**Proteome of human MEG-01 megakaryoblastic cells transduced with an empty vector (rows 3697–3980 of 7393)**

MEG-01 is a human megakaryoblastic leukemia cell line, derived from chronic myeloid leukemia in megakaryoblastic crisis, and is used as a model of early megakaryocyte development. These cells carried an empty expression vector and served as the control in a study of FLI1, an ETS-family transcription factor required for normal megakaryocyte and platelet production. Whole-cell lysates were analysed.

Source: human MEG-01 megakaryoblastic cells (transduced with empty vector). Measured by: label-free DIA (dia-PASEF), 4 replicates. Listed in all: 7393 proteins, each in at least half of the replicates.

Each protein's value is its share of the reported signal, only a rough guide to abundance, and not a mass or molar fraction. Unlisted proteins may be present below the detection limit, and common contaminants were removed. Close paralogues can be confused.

| Symbol | Accession | Description | Amount (ppm) |
| --- | --- | --- | --- |
| PARG | Q86W56 | Poly(ADP-ribose) glycohydrolase | 32 |
| RSBN1 | Q5VWQ0 | Lysine-specific demethylase 9 | 32 |
| NANP | Q8TBE9 | N-acylneuraminate-9-phosphatase | 32 |
| GIT2 | Q14161 | ARF GTPase-activating protein GIT2 | 32 |
| TMX4 | Q9H1E5 | Thioredoxin-related transmembrane protein 4 | 32 |
| PRKCA | P17252 | Protein kinase C alpha type | 32 |
| SH3BP1 | Q9Y3L3 | SH3 domain-binding protein 1 | 32 |
| TATDN1 | Q6P1N9 | Deoxyribonuclease TATDN1 | 32 |
| ZC3HC1 | Q86WB0 | Zinc finger C3HC-type protein 1 | 32 |
| CYB5R4 | Q7L1T6 | Cytochrome b5 reductase 4 | 32 |
| GATD1 | Q8NB37 | Glutamine amidotransferase-like class 1 domain-containing protein 1 | 32 |
| PARL | Q9H300 | Presenilin-associated rhomboid-like protein, mitochondrial | 32 |
| TDP2 | O95551 | Tyrosyl-DNA phosphodiesterase 2 | 32 |
| ABRAXAS2 | Q15018 | BRISC complex subunit Abraxas 2 | 32 |
| DNAJC30 | Q96LL9 | DnaJ homolog subfamily C member 30, mitochondrial | 32 |
| ZFAND1 | Q8TCF1 | AN1-type zinc finger protein 1 | 32 |
| KNSTRN | Q9Y448 | Small kinetochore-associated protein | 32 |
| PIK3CG | P48736 | Phosphatidylinositol 4,5-bisphosphate 3-kinase catalytic subunit gamma isoform | 32 |
| NUCKS1 | Q9H1E3 | Nuclear ubiquitous casein and cyclin-dependent kinase substrate 1 | 32 |
| PPHLN1 | Q8NEY8 | Periphilin-1 | 32 |
| PTPN23 | Q9H3S7 | Tyrosine-protein phosphatase non-receptor type 23 | 32 |
| SNUPN | O95149 | Snurportin-1 | 31 |
| MRPL57 | Q9BQC6 | Large ribosomal subunit protein mL63 | 31 |
| AFG2B | Q9BVQ7 | ATPase family gene 2 protein homolog B | 31 |
| NRM | Q8IXM6 | Nurim | 31 |
| TSEN34 | Q9BSV6 | tRNA-splicing endonuclease subunit Sen34 | 31 |
| CROCC | Q5TZA2 | Rootletin | 31 |
| LPCAT1 | Q8NF37 | Lysophosphatidylcholine acyltransferase 1 | 31 |
| IKZF1 | Q13422 | DNA-binding protein Ikaros | 31 |
| DIAPH3 | Q9NSV4 | Protein diaphanous homolog 3 | 31 |
| ATG7 | O95352 | Ubiquitin-like modifier-activating enzyme ATG7 | 31 |
| LYRM2 | Q9NU23 | LYR motif-containing protein 2 | 31 |
| ARID3B | Q8IVW6 | AT-rich interactive domain-containing protein 3B | 31 |
| AAMDC | Q9H7C9 | Mth938 domain-containing protein | 31 |
| CTNNB1 | P35222 | Catenin beta-1 | 31 |
| PPFIA1 | Q13136 | Liprin-alpha-1 | 31 |
| LTV1 | Q96GA3 | Protein LTV1 homolog | 31 |
| NOL8 | Q76FK4 | Nucleolar protein 8 | 31 |
| EMP3 | P54852 | Epithelial membrane protein 3 | 31 |
| NDUFV3 | P56181 | NADH dehydrogenase [ubiquinone] flavoprotein 3, mitochondrial | 31 |
| GTF2H3 | Q13889 | General transcription factor IIH subunit 3 | 31 |
| ENGASE | Q8NFI3 | Cytosolic endo-beta-N-acetylglucosaminidase | 31 |
| GLRX | P35754 | Glutaredoxin-1 | 31 |
| YIF1B | Q5BJH7 | Protein YIF1B | 31 |
| TRAPPC5 | Q8IUR0 | Trafficking protein particle complex subunit 5 | 31 |
| ACSM3 | Q53FZ2 | Acyl-coenzyme A synthetase ACSM3, mitochondrial | 31 |
| INPP1 | P49441 | Inositol polyphosphate 1-phosphatase | 31 |
| WNK1 | Q9H4A3 | Serine/threonine-protein kinase WNK1 | 31 |
| MGST3 | O14880 | Glutathione S-transferase 3, mitochondrial | 31 |
| MEAF6 | Q9HAF1 | Chromatin modification-related protein MEAF6 | 31 |
| CCNA2 | P20248 | Cyclin-A2 | 31 |
| KHDRBS3 | O75525 | KH domain-containing, RNA-binding, signal transduction-associated protein 3 | 31 |
| SLC25A17 | O43808 | Peroxisomal membrane protein PMP34 | 31 |
| POLD3 | Q15054 | DNA polymerase delta subunit 3 | 31 |
| TRIM26 | Q12899 | Tripartite motif-containing protein 26 | 31 |
| GTF3C2 | Q8WUA4 | General transcription factor 3C polypeptide 2 | 31 |
| CHAC2 | Q8WUX2 | Glutathione-specific gamma-glutamylcyclotransferase 2 | 31 |
| CCDC22 | O60826 | Coiled-coil domain-containing protein 22 | 31 |
| PTGFRN | Q9P2B2 | Prostaglandin F2 receptor negative regulator | 31 |
| VAC14 | Q08AM6 | Protein VAC14 homolog | 31 |
| TRMT1L | Q7Z2T5 | tRNA (guanine(27)-N(2))-dimethyltransferase | 31 |
| SPAST | Q9UBP0 | Spastin | 31 |
| WBP4 | O75554 | WW domain-binding protein 4 | 31 |
| QSOX2 | Q6ZRP7 | Sulfhydryl oxidase 2 | 31 |
| COQ3 | Q9NZJ6 | Ubiquinone biosynthesis O-methyltransferase, mitochondrial | 31 |
| CKAP2L | Q8IYA6 | Cytoskeleton-associated protein 2-like | 31 |
| BLTP3A | Q6BDS2 | Bridge-like lipid transfer protein family member 3A | 31 |
| OSBPL11 | Q9BXB4 | Oxysterol-binding protein-related protein 11 | 31 |
| ZNF428 | Q96B54 | Zinc finger protein 428 | 31 |
| STAG1 | Q8WVM7 | Cohesin subunit SA-1 | 31 |
| ORC3 | Q9UBD5 | Origin recognition complex subunit 3 | 31 |
| STN1 | Q9H668 | CST complex subunit STN1 | 31 |
| TBC1D5 | Q92609 | TBC1 domain family member 5 | 30 |
| CAMK2G | Q13555 | Calcium/calmodulin-dependent protein kinase type II subunit gamma | 30 |
| STX17 | P56962 | Syntaxin-17 | 30 |
| ZMYM4 | Q5VZL5 | Zinc finger MYM-type protein 4 | 30 |
| ANO10 | Q9NW15 | Anoctamin-10 | 30 |
| DCTN6 | O00399 | Dynactin subunit 6 | 30 |
| PI4KA | P42356 | Phosphatidylinositol 4-kinase alpha | 30 |
| FAM114A2 | Q9NRY5 | Protein FAM114A2 | 30 |
| FKBP15 | Q5T1M5 | FK506-binding protein 15 | 30 |
| GNB1L | Q9BYB4 | Guanine nucleotide-binding protein subunit beta-like protein 1 | 30 |
| CBX2 | Q14781 | Chromobox protein homolog 2 | 30 |
| PHIP | Q8WWQ0 | PH-interacting protein | 30 |
| ISG15 | P05161 | Ubiquitin-like protein ISG15 | 30 |
| MED15 | Q96RN5 | Mediator of RNA polymerase II transcription subunit 15 | 30 |
| NUB1 | Q9Y5A7 | NEDD8 ultimate buster 1 | 30 |
| SMC5 | Q8IY18 | Structural maintenance of chromosomes protein 5 | 30 |
| CEP43 | O95684 | Centrosomal protein 43 | 30 |
| ATRX | P46100 | Transcriptional regulator ATRX | 30 |
| ZNF521 | Q96K83 | Zinc finger protein 521 | 30 |
| CACTIN | Q8WUQ7 | Splicing factor Cactin | 30 |
| UBXN6 | Q9BZV1 | UBX domain-containing protein 6 | 30 |
| PSMD10 | O75832 | 26S proteasome non-ATPase regulatory subunit 10 | 30 |
| MED4 | Q9NPJ6 | Mediator of RNA polymerase II transcription subunit 4 | 30 |
| DCAF8 | Q5TAQ9 | DDB1- and CUL4-associated factor 8 | 30 |
| COMMD3 | Q9UBI1 | COMM domain-containing protein 3 | 30 |
| ATP6AP1 | Q15904 | V-type proton ATPase subunit S1 | 30 |
| AGPAT2 | O15120 | 1-acyl-sn-glycerol-3-phosphate acyltransferase beta | 30 |
| WIZ | O95785 | Protein Wiz | 30 |
| GDE1 | Q9NZC3 | Glycerophosphodiester phosphodiesterase 1 | 30 |
| RPP14 | O95059 | Ribonuclease P protein subunit p14 | 30 |
| MAGED2 | Q9UNF1 | Melanoma-associated antigen D2 | 30 |
| ZNF346 | Q9UL40 | Zinc finger protein 346 | 30 |
| CFAP91 | Q7Z4T9 | Cilia- and flagella-associated protein 91 | 30 |
| MED10 | Q9BTT4 | Mediator of RNA polymerase II transcription subunit 10 | 30 |
| DPAGT1 | Q9H3H5 | UDP-N-acetylglucosamine--dolichyl-phosphate N-acetylglucosaminephosphotransferase | 30 |
| SUMO3 | P55854 | Small ubiquitin-related modifier 3 | 30 |
| STK3 | Q13188 | Serine/threonine-protein kinase 3 | 30 |
| CCDC50 | Q8IVM0 | Coiled-coil domain-containing protein 50 | 30 |
| PIK3AP1 | Q6ZUJ8 | Phosphoinositide 3-kinase adapter protein 1 | 30 |
| GOLGA2 | Q08379 | Golgin subfamily A member 2 | 30 |
| SCAF11 | Q99590 | Protein SCAF11 | 30 |
| PDZD8 | Q8NEN9 | PDZ domain-containing protein 8 | 30 |
| RABGAP1 | Q9Y3P9 | Rab GTPase-activating protein 1 | 30 |
| CDK12 | Q9NYV4 | Cyclin-dependent kinase 12 | 30 |
| DCAKD | Q8WVC6 | Dephospho-CoA kinase domain-containing protein | 30 |
| MAP7D1 | Q3KQU3 | MAP7 domain-containing protein 1 | 30 |
| DUSP3 | P51452 | Dual specificity protein phosphatase 3 | 30 |
| PTPN12 | Q05209 | Tyrosine-protein phosphatase non-receptor type 12 | 30 |
| TDP1 | Q9NUW8 | Tyrosyl-DNA phosphodiesterase 1 | 30 |
| HMBOX1 | Q6NT76 | Homeobox-containing protein 1 | 30 |
| CHURC1 | Q8WUH1 | Protein Churchill | 30 |
| PIP4K2C | Q8TBX8 | Phosphatidylinositol 5-phosphate 4-kinase type-2 gamma | 30 |
| TTL | Q8NG68 | Tubulin--tyrosine ligase | 30 |
| SMARCAD1 | Q9H4L7 | SWI/SNF-related matrix-associated actin-dependent regulator of chromatin subfamily A containing DEAD/H box 1 | 30 |
| MED30 | Q96HR3 | Mediator of RNA polymerase II transcription subunit 30 | 30 |
| STX12 | Q86Y82 | Syntaxin-12 | 30 |
| ABCB6 | Q9NP58 | ATP-binding cassette sub-family B member 6 | 30 |
| SUOX | P51687 | Sulfite oxidase, mitochondrial | 30 |
| MRM3 | Q9HC36 | rRNA methyltransferase 3, mitochondrial | 30 |
| ACTR10 | Q9NZ32 | Actin-related protein 10 | 30 |
| CHCHD4 | Q8N4Q1 | Mitochondrial intermembrane space import and assembly protein 40 | 29 |
| PTGR2 | Q8N8N7 | Prostaglandin reductase 2 | 29 |
| PPP4R3A | Q6IN85 | Serine/threonine-protein phosphatase 4 regulatory subunit 3A | 29 |
| HTATIP2 | Q9BUP3 | Protein HTATIP2 | 29 |
| GOLPH3L | Q9H4A5 | Golgi phosphoprotein 3-like | 29 |
| MTHFR | P42898 | Methylenetetrahydrofolate reductase (NADPH) | 29 |
| ARPP19 | P56211 | cAMP-regulated phosphoprotein 19 | 29 |
| CASP4 | P49662 | Caspase-4 | 29 |
| ARHGEF7 | Q14155 | Rho guanine nucleotide exchange factor 7 | 29 |
| HPF1 | Q9NWY4 | Histone PARylation factor 1 | 29 |
| CHAMP1 | Q96JM3 | Chromosome alignment-maintaining phosphoprotein 1 | 29 |
| ARMCX3 | Q9UH62 | Armadillo repeat-containing X-linked protein 3 | 29 |
| SUGP2 | Q8IX01 | SURP and G-patch domain-containing protein 2 | 29 |
| NOTCH2 | Q04721 | Neurogenic locus notch homolog protein 2 | 29 |
| GINS2 | Q9Y248 | DNA replication complex GINS protein PSF2 | 29 |
| IPO13 | O94829 | Importin-13 | 29 |
| MGAT1 | P26572 | Alpha-1,3-mannosyl-glycoprotein 2-beta-N-acetylglucosaminyltransferase | 29 |
| NRBP1 | Q9UHY1 | Nuclear receptor-binding protein | 29 |
| TMEM165 | Q9HC07 | Putative divalent cation/proton antiporter TMEM165 | 29 |
| RFX1 | P22670 | MHC class II regulatory factor RFX1 | 29 |
| DIDO1 | Q9BTC0 | Death-inducer obliterator 1 | 29 |
| MED23 | Q9ULK4 | Mediator of RNA polymerase II transcription subunit 23 | 29 |
| NIT1 | Q86X76 | Deaminated glutathione amidase | 29 |
| PPIL2 | Q13356 | RING-type E3 ubiquitin-protein ligase PPIL2 | 29 |
| TIMMDC1 | Q9NPL8 | Complex I assembly factor TIMMDC1, mitochondrial | 29 |
| ZFPL1 | O95159 | Zinc finger protein-like 1 | 29 |
| TRIM27 | P14373 | Zinc finger protein RFP | 29 |
| VPS35L | Q7Z3J2 | VPS35 endosomal protein-sorting factor-like | 29 |
| SYK | P43405 | Tyrosine-protein kinase SYK | 29 |
| CHMP3 | Q9Y3E7 | Charged multivesicular body protein 3 | 29 |
| PRR11 | Q96HE9 | Proline-rich protein 11 | 29 |
| SUGP1 | Q8IWZ8 | SURP and G-patch domain-containing protein 1 | 29 |
| RANBP10 | Q6VN20 | Ran-binding protein 10 | 29 |
| ADPGK | Q9BRR6 | ADP-dependent glucokinase | 29 |
| GPALPP1 | Q8IXQ4 | GPALPP motifs-containing protein 1 | 29 |
| NUMB | P49757 | Protein numb homolog | 29 |
| FKBP7 | Q9Y680 | Peptidyl-prolyl cis-trans isomerase FKBP7 | 29 |
| SNX27 | Q96L92 | Sorting nexin-27 | 29 |
| SLC35F6 | Q8N357 | Solute carrier family 35 member F6 | 29 |
| SEL1L | Q9UBV2 | Protein sel-1 homolog 1 | 29 |
| TRIM65 | Q6PJ69 | E3 ubiquitin-protein ligase TRIM65 | 29 |
| CHD2 | O14647 | Chromodomain-helicase-DNA-binding protein 2 | 29 |
| MBLAC2 | Q68D91 | Acyl-coenzyme A thioesterase MBLAC2 | 29 |
| DESI1 | Q6ICB0 | Desumoylating isopeptidase 1 | 29 |
| GATC | O43716 | Glutamyl-tRNA(Gln) amidotransferase subunit C, mitochondrial | 29 |
| PMF1 | Q6P1K2 | Polyamine-modulated factor 1 | 29 |
| DYNLT1 | P63172 | Dynein light chain Tctex-type 1 | 29 |
| SEPHS2 | Q99611 | Selenide, water dikinase 2 | 29 |
| COMMD4 | Q9H0A8 | COMM domain-containing protein 4 | 29 |
| GNPDA2 | Q8TDQ7 | Glucosamine-6-phosphate deaminase 2 | 29 |
| APPL1 | Q9UKG1 | DCC-interacting protein 13-alpha | 29 |
| HDAC3 | O15379 | Histone deacetylase 3 | 29 |
| SELENOT | P62341 | Thioredoxin reductase-like selenoprotein T | 29 |
| CD40 | P25942 | Tumor necrosis factor receptor superfamily member 5 | 29 |
| COG1 | Q8WTW3 | Conserved oligomeric Golgi complex subunit 1 | 29 |
| PRPF39 | Q86UA1 | Pre-mRNA-processing factor 39 | 29 |
| LNPK | Q9C0E8 | Endoplasmic reticulum junction formation protein lunapark | 29 |
| C2orf49 | Q9BVC5 | Ashwin | 29 |
| TEX2 | Q8IWB9 | Testis-expressed protein 2 | 29 |
| MAP3K7 | O43318 | Mitogen-activated protein kinase kinase kinase 7 | 29 |
| LEPR | P48357 | Leptin receptor | 29 |
| MED16 | Q9Y2X0 | Mediator of RNA polymerase II transcription subunit 16 | 29 |
| HDAC7 | Q8WUI4 | Histone deacetylase 7 | 29 |
| RETREG3 | Q86VR2 | Reticulophagy regulator 3 | 29 |
| EIF2AK4 | Q9P2K8 | eIF-2-alpha kinase GCN2 | 29 |
| EFR3A | Q14156 | Protein EFR3 homolog A | 29 |
| FAM120B | Q96EK7 | Constitutive coactivator of peroxisome proliferator-activated receptor gamma | 29 |
| PPIC | P45877 | Peptidyl-prolyl cis-trans isomerase C | 29 |
| MAP2K7 | O14733 | Dual specificity mitogen-activated protein kinase kinase 7 | 29 |
| SETD7 | Q8WTS6 | Histone-lysine N-methyltransferase SETD7 | 29 |
| COMMD10 | Q9Y6G5 | COMM domain-containing protein 10 | 29 |
| GM2A | P17900 | Ganglioside GM2 activator | 29 |
| MSTO1 | Q9BUK6 | Protein misato homolog 1 | 29 |
| PPM1F | P49593 | Protein phosphatase 1F | 29 |
| GGA1 | Q9UJY5 | ADP-ribosylation factor-binding protein GGA1 | 28 |
| RNF126 | Q9BV68 | E3 ubiquitin-protein ligase RNF126 | 28 |
| XPO6 | Q96QU8 | Exportin-6 | 28 |
| DGKA | P23743 | Diacylglycerol kinase alpha | 28 |
| CLCC1 | Q96S66 | Chloride channel CLIC-like protein 1 | 28 |
| ZCCHC7 | Q8N3Z6 | Zinc finger CCHC domain-containing protein 7 | 28 |
| MGME1 | Q9BQP7 | Mitochondrial genome maintenance exonuclease 1 | 28 |
| POM121C/POM121 | A8CG34 | Nuclear envelope pore membrane protein POM 121C | 28 |
| FOXO3 | O43524 | Forkhead box protein O3 | 28 |
| SURF1 | Q15526 | Surfeit locus protein 1 | 28 |
| MKNK1 | Q9BUB5 | MAP kinase-interacting serine/threonine-protein kinase 1 | 28 |
| UBE2G1 | P62253 | Ubiquitin-conjugating enzyme E2 G1 | 28 |
| NACC1 | Q96RE7 | Nucleus accumbens-associated protein 1 | 28 |
| TNFRSF10A | O00220 | Tumor necrosis factor receptor superfamily member 10A | 28 |
| INTS5 | Q6P9B9 | Integrator complex subunit 5 | 28 |
| RDH10 | Q8IZV5 | Retinol dehydrogenase 10 | 28 |
| MED18 | Q9BUE0 | Mediator of RNA polymerase II transcription subunit 18 | 28 |
| ZZEF1 | O43149 | Zinc finger ZZ-type and EF-hand domain-containing protein 1 | 28 |
| MIA2 | Q96PC5 | Melanoma inhibitory activity protein 2 | 28 |
| DST | Q03001 | Dystonin | 28 |
| CYFIP2 | Q96F07 | Cytoplasmic FMR1-interacting protein 2 | 28 |
| TSEN15 | Q8WW01 | tRNA-splicing endonuclease subunit Sen15 | 28 |
| PI4K2A | Q9BTU6 | Phosphatidylinositol 4-kinase type 2-alpha | 28 |
| TTN | Q8WZ42 | Titin | 28 |
| G6PC3 | Q9BUM1 | Glucose-6-phosphatase 3 | 28 |
| RASGRF2 | O14827 | Ras-specific guanine nucleotide-releasing factor 2 | 28 |
| FLAD1 | Q8NFF5 | FAD synthase | 28 |
| TMEM30A | Q9NV96 | Cell cycle control protein 50A | 28 |
| SMAD4 | Q13485 | Mothers against decapentaplegic homolog 4 | 28 |
| UBE4B | O95155 | Ubiquitin conjugation factor E4 B | 28 |
| TRAPPC8 | Q9Y2L5 | Trafficking protein particle complex subunit 8 | 28 |
| EMC8 | O43402 | ER membrane protein complex subunit 8 | 28 |
| GINS3 | Q9BRX5 | DNA replication complex GINS protein PSF3 | 28 |
| METTL5 | Q9NRN9 | rRNA N(6)-adenosine-methyltransferase METTL5 | 28 |
| ARID1B | Q8NFD5 | AT-rich interactive domain-containing protein 1B | 28 |
| HAUS4 | Q9H6D7 | HAUS augmin-like complex subunit 4 | 28 |
| ZNF593 | O00488 | Zinc finger protein 593 | 28 |
| TNFAIP8L2 | Q6P589 | Tumor necrosis factor alpha-induced protein 8-like protein 2 | 28 |
| RPAP1 | Q9BWH6 | RNA polymerase II-associated protein 1 | 28 |
| POLR2K | P53803 | DNA-directed RNA polymerases I, II, and III subunit RPABC4 | 28 |
| NAA38 | Q9BRA0 | N-alpha-acetyltransferase 38, NatC auxiliary subunit | 28 |
| INTS6 | Q9UL03 | Integrator complex subunit 6 | 28 |
| PTPRG | P23470 | Receptor-type tyrosine-protein phosphatase gamma | 28 |
| OTULIN | Q96BN8 | Ubiquitin thioesterase otulin | 28 |
| PLD6 | Q8N2A8 | Mitochondrial cardiolipin hydrolase | 28 |
| DYM | Q7RTS9 | Dymeclin | 28 |
| MAD1L1 | Q9Y6D9 | Mitotic spindle assembly checkpoint protein MAD1 | 28 |
| PRSS21 | Q9Y6M0 | Testisin | 28 |
| NDUFAF1 | Q9Y375 | Complex I intermediate-associated protein 30, mitochondrial | 28 |
| MCUR1 | Q96AQ8 | Mitochondrial calcium uniporter regulator 1 | 28 |
| TBC1D9B | Q66K14 | TBC1 domain family member 9B | 28 |
| MAD2L1BP | Q15013 | MAD2L1-binding protein | 28 |
| NIPBL | Q6KC79 | Nipped-B-like protein | 28 |
| NAA35 | Q5VZE5 | N-alpha-acetyltransferase 35, NatC auxiliary subunit | 28 |
| SLC27A4 | Q6P1M0 | Long-chain fatty acid transport protein 4 | 28 |
| NAA20 | P61599 | N-alpha-acetyltransferase 20 | 28 |
| BRI3BP | Q8WY22 | BRI3-binding protein | 28 |
| SLC25A33 | Q9BSK2 | Solute carrier family 25 member 33 | 28 |
| HEATR6 | Q6AI08 | HEAT repeat-containing protein 6 | 28 |
| CHMP4A | Q9BY43 | Charged multivesicular body protein 4a | 28 |
| MIEF1 | Q9NQG6 | Mitochondrial dynamics protein MIEF1 | 27 |
| ANAPC16 | Q96DE5 | Anaphase-promoting complex subunit 16 | 27 |
| RBFA | Q8N0V3 | Putative ribosome-binding factor A, mitochondrial | 27 |
| IKBKG | Q9Y6K9 | NF-kappa-B essential modulator | 27 |
| DCP1A | Q9NPI6 | mRNA-decapping enzyme 1A | 27 |
| TNIP1 | Q15025 | TNFAIP3-interacting protein 1 | 27 |
| AKAP13 | Q12802 | A-kinase anchor protein 13 | 27 |
| PEX3 | P56589 | Peroxisomal biogenesis factor 3 | 27 |
| EHHADH | Q08426 | Peroxisomal bifunctional enzyme | 27 |
| CDCA5 | Q96FF9 | Sororin | 27 |
| PCBD2 | Q9H0N5 | Pterin-4-alpha-carbinolamine dehydratase 2 | 27 |
| ZC3HAV1L | Q96H79 | Zinc finger CCCH-type antiviral protein 1-like | 27 |
| TRIM56 | Q9BRZ2 | E3 ubiquitin-protein ligase TRIM56 | 27 |
| FTL | P02792 | Ferritin light chain | 27 |
| PIK3R1 | P27986 | Phosphatidylinositol 3-kinase regulatory subunit alpha | 27 |
| CYB5R1 | Q9UHQ9 | NADH-cytochrome b5 reductase 1 | 27 |
| MRPS18C | Q9Y3D5 | Small ribosomal subunit protein bS18m | 27 |
| SLC33A1 | O00400 | Acetyl-coenzyme A transporter 1 | 27 |